Title: Mus musculus Stx3 Syntaxin-3

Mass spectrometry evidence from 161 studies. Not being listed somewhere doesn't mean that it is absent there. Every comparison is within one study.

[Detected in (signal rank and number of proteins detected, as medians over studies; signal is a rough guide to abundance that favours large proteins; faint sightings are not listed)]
- rod photoreceptors; #78 of 1100 (1 study)
- neural retina; #220 of 6200 (2 studies, 180 to 260)
- cone photoreceptors; #100 of 1100 (1 study)
- retina; #220 of 3100 (15 studies, middle half 160 to 280)
- blood basophils; #520 of 3700 (1 study)
- peritoneal mast cells; #600 of 4700 (1 study)
- primary neurons; #980 of 9200 (1 study)
- saliva; #610 of 2200 (1 study)
- mast cells; #1100 of 6600 (1 study)
- CGR8 cells; #1300 of 6000 (1 study)
- left atrium; #1400 of 5500 (1 study)
- pancreatic islets; #1600 of 5900 (5 studies, 500 to 2600)
- bone marrow inflammatory monocytes; #1800 of 6700 (1 study)
- right ventricle; #1600 of 5100 (1 study)
- bone marrow-derived dendritic cells; #1200 of 2600 (1 study)
- blood myeloid cells; #1900 of 6000 (1 study)
- bone marrow-derived dendritic cells (Mus musculus with Murine coronavirus); #1300 of 2600 (1 study)
- brain endothelial cells; #1700 of 4300 (5 studies, 1300 to 2800)
- peritoneal macrophages; #2200 of 6800 (1 study)
- liver-recruited macrophages; #1900 of 4600 (1 study)
- renal proximal tubule cells; #1300 of 2000 (1 study)
- kidney; #2200 of 5800 (20 studies, middle half 1800 to 2800)
- RAW264.7 cells; #1800 of 3800 (2 studies, 1500 to 2100)
- intestine; #2700 of 7800 (2 studies, 1300 to 4000)
- glomerulus; #2600 of 7200 (2 studies, 2200 to 3000)
- lung neutrophils; #1900 of 3800 (1 study)
- liver sinusoidal endothelial cells; #2500 of 6500 (1 study)
- Hoxb8-derived macrophages; #2300 of 5100 (2 studies)
- mIMCD3 cells; #2400 of 5400 (1 study)
- right atrium; #2500 of 5500 (1 study)
- spinal cord macrophages; #3100 of 8400 (1 study)
- kidney tubules; #2600 of 6100 (2 studies, 2500 to 2800)
- morula; #1900 of 3300 (1 study)
- small cell lung cancer cells; #2600 of 5700 (1 study)
- Hoxb8-derived neutrophils; #2200 of 3900 (1 study)
- IMG microglial cells; #3100 of 7700 (2 studies, 1600 to 4600)
- peritoneal exudate cells; #2600 of 4700 (1 study)
- podocytes; #3200 of 7400 (1 study)
- forebrain; #3300 of 7600 (1 study)
- BV-2 cells; #3200 of 7100 (2 studies, 2300 to 4100)
- bone marrow-derived macrophages; #3000 of 6200 (7 studies, 1600 to 4300)
- colon epithelium (Mus musculus with Citrobacter rodentium); #3100 of 6300 (1 study)
- embryo; #3000 of 5700 (1 study)
- embryonic stem cells; #2800 of 4900 (9 studies, middle half 2500 to 3000)
- submandibular gland; #2500 of 3900 (1 study)
- AML12 cells; #3000 of 5600 (2 studies, 2400 to 3700)
- KP-1 cells; #2500 of 3600 (1 study)
- small intestine epithelium; #2900 of 4900 (1 study)
- alveolar macrophages; #2700 of 4000 (1 study)
- colon epithelial cells; #3700 of 7300 (2 studies, 3200 to 4100)
- striatum; #3700 of 7200 (2 studies, 3400 to 4000)
- lung; #3500 of 6300 (14 studies, middle half 2700 to 4100)
- pluripotent stem cells; #3800 of 7000 (1 study)
- immortalized bone marrow-derived macrophages; #3600 of 6300 (1 study)
- cultured microglia; #3900 of 7000 (1 study)
- liver; #3500 of 5700 (4 studies, 2500 to 4900)
- pancreatic cancer organoids; #3400 of 5100 (1 study)
- microglia; #3800 of 6200 (2 studies, 1800 to 5700)
- MIN6 cells; #3600 of 5600 (2 studies, 1900 to 5300)
- lung fibroblasts; #4000 of 7100 (1 study)
- embryonic fibroblasts; #4100 of 7200 (2 studies, 3600 to 4700)
- gastruloids; #3700 of 5500 (1 study)
- preosteoclasts; #3700 of 5600 (1 study)
- pancreatic cancer cells; #4200 of 7100 (1 study)
- glomeruli; #5000 of 9700 (1 study)
- MutuDC cells; #4100 of 6400 (1 study)
- pancreas; #4600 of 7900 (1 study)
- C2C12 cells; #4500 of 7200 (1 study)
- NIH-3T3 cells; #4400 of 6800 (1 study)
- brain; #4500 of 7100 (4 studies, 3700 to 5500)
- intestinal epithelial cells; #4600 of 7300 (1 study)
- kidney glomerulus; #5200 of 8800 (1 study)
- hippocampus; #4600 of 6700 (2 studies, 4500 to 4700)
- cerebral cortex; #5500 of 8600 (1 study)

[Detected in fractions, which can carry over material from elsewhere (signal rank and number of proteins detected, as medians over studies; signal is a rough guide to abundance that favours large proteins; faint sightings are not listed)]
- retina, membranes; #120 of 2600 (2 studies, 71 to 170)
- retina photoreceptor segments, photoreceptor segments; #140 of 3000 (1 study)
- retina outer nuclear layer, outer nuclear layer; #150 of 3200 (1 study)
- kidney, integral membranes; #430 of 1700 (1 study)
- bone marrow-derived macrophages, phagosomes; #500 of 2100 (1 study)
- liver, membranes; #710 of 3400 (1 study)
- brain microvessels, microvascular fragments; #1500 of 9100 (1 study)
- stem cells, chromatin; #1200 of 4300 (1 study)
- kidney, nuclear extract; #1700 of 7200 (1 study)
- lung, nuclear extract; #2100 of 7400 (1 study)

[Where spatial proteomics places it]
- plasma membrane; E14TG2a cells

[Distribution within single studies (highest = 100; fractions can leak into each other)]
- left atrium 100, right ventricle 81, right atrium 34
- kidney 100, brain 27, liver 21
- BV-2 cells 100, cultured microglia 34, microglia 1
- kidney 100, liver 42, brain 34
- olfactory bulb 100, septum 40, tectum 36, cerebellum 33, down to hippocampus 23
- fractions of 4T1 cells: small extracellular vesicles 100, motile vesicles 89, large extracellular vesicles 59, 2800 g pellet 51, down to blebbisomes 44

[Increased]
- Compound 27 Elovl1 inhibitor (7 days) vs vehicle — membrane fraction of bone marrow cells from INR leukemic mice co-cultured with bone marrow endothelial cells — 1.6x (n=3)
- 48 h of epiblast-like cell induction vs untreated — mouse embryonic stem cells (E14TG2a) differentiated towards epiblast-like cells — 2.6x (n=4)
- 72 h of epiblast-like cell induction vs untreated — mouse embryonic stem cells (E14TG2a) differentiated towards epiblast-like cells — 2.3x (n=4)
- 2iL to serum/LIF for 7 days vs 2iL — mouse E14Tg2a embryonic stem cells — 1.9x (n=3)
- 48 h vs 0 h — mouse embryonic stem cell-derived gastruloids — 1.7x (n=3)
- 72 h vs 0 h — mouse embryonic stem cell-derived gastruloids — 2.1x (n=3)
- 6-AN/Cys@ZIF-8 (24 h) vs untreated — mouse Hepa1-6 hepatoma cells — 2x (n=4)
- day 4 neutrophils vs day 0 progenitors, control cells — neutrophils differentiated from mouse Hoxb8 cells for 4 days vs mouse Hoxb8 cell-derived progenitors, before differentiation — 5.2x (n=3)
- differentiated enterocyte-like state (Wnt inhibition with IWP-2) vs crypt-like state (Wnt stimulation with CHIR99021) — mini-gut organoids grown from mouse Lgr5+ intestinal stem cells in Matrigel — 1.9x (n=3)
- differentiated (Wnt inhibition, IWP-2) vs crypt-like (Wnt stimulation, CHIR99021) — mini-gut organoids grown in Matrigel from mouse Lgr5+ intestinal stem cells — 2x (n=3)
- Mycobacterium tuberculosis infection (MOI 5, 24 h) vs uninfected — J774.2 mouse macrophage cells — 1.6x (n=3)
- hepatocyte-specific Atg7 knockout vs control — cytoplasmic fraction of livers from 3-month-old C57BL/6 mice — 4.1x
- IL-4 vs untreated — cultured primary mouse mast cells — 1.5x (n=4)
- IgE and IL-4 vs untreated — cultured primary mouse mast cells — 1.7x (n=4)
- osmotic stress (sucrose 450 mosm/L, 24 h) vs control medium, both mock transfected — mouse embryonic fibroblast (MEF) cells — 2.4x (n=5)
- osmotic stress (sucrose 450 mosm/L, 24 h) vs control medium, both Bpgm knockdown — mouse embryonic fibroblast (MEF) cells — 2.4x (n=5)
- bafilomycin A1 vs mock — MutuDC dendritic cell line from mouse — 1.6x (n=3)
- LPS vs untreated, in ROSA control knockout cells — RAW264.7-Dox-Cas9 mouse macrophage cells with Cas9 induced by doxycycline — 1.5x (n=3)

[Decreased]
- wild-type C. rodentium-attached cells (6 dpi) vs uninfected — EpCAM+ colonic epithelial cells sorted from distal colon of C57BL/6 mice — 1.7x (n=3)
- CRM12 C. rodentium-attached cells (6 dpi) vs uninfected — EpCAM+ colonic epithelial cells sorted from distal colon of C57BL/6 mice — 1.5x (n=3)
- 120 h vs 0 h — mouse embryonic stem cell-derived gastruloids — 5x (n=3)
- 96 h vs 0 h — mouse embryonic stem cell-derived gastruloids — 1.7x (n=3)
- unilateral ureteral obstruction vs sham operation — kidney of adult mice — 1.9x (n=5)
- Ndufs4 knockout vs non-targeting control — allograft tumors of mouse melanoma cells grown in C57BL/6 mice — 2.2x (n=4)
- 24 h 2D culture of primary hepatocytes vs whole liver — primary hepatocytes isolated from liver of adult male C57BL/6NTac mice and 2D-cultured vs liver of adult male C57BL/6NTac mice — quantified only in Liver (n=8)
- rd10 retinal degeneration vs wild type, both dark-reared — retina of dark-reared C57BL/6J mice at about postnatal day 37 — 1.6x (n=4)
- rd10 retinal degeneration vs wild type — retinas of young adult C57BL/6J mice raised in the dark until P28 then in cyclic light — 3x (n=6)

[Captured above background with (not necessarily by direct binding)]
- wild-type Cplx4 peptide pull-down vs SNARE-binding-deficient mutant Cplx4 peptide pull-down — Cplx4 peptide affinity purifications from detergent extracts of adult mouse retina — quantified only in Cplx4 wild type (n=6, technical repeats)

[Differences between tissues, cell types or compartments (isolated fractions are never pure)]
- isolated brain endothelial cells vs full brain tissue — Mus musculus — quantified only in Brain endothelial cells (n=4)
- kidney vs brain — Mus musculus — 3.7x higher (n=2)
- kidney vs brain — Mus musculus — 2.9x higher (n=2)
- kidney vs liver, ZT7 — Mus musculus nuclear extract — 23x higher (n=3)
- kidney vs liver, ZT10 — Mus musculus nuclear extract — quantified only in Kidney ZT10 (n=3)
- lung vs kidney — Mus musculus — 1.6x lower (n=3)
- lung vs liver, ZT7 — Mus musculus nuclear extract — 29x higher (n=3)
- lung vs liver, ZT10 — Mus musculus nuclear extract — quantified only in Lung ZT10 (n=3)
- sorted mast cells vs total peritoneal exudate cells — Mus musculus — 12x higher (n=6)
- right atrium vs right ventricle — heart tissue of mice — 2.4x lower (n=3)